## Plasmodium falciparum PF3D7_1113900, Mitogen-activated protein kinase [Q7KQK7]

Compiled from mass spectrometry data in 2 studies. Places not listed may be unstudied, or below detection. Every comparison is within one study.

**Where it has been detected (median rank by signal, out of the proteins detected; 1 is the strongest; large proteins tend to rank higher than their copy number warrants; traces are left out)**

  stage V gametocytes | rank 610 of 2300 (1 study)
  cultured cells | rank 1400 of 4100 (1 study)
  gametocytes | rank 2600 of 4700 (1 study)

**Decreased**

  GID2 knockout vs wild type — Plasmodium falciparum parasites in cultured human red blood cells, whole cell lysate — 2.3-fold (n=5)
  DPL deletion vs wild type, day 6 — Plasmodium falciparum IGP2 gametocytes in cultured human red blood cells — 3.2-fold (n=4)
  DPL deletion vs wild type, day 9 — Plasmodium falciparum IGP2 gametocytes in cultured human red blood cells — 3.8-fold (n=4)
  DPL deletion vs wild type, day 12 — Plasmodium falciparum IGP2 gametocytes in cultured human red blood cells — 8.2-fold (n=4)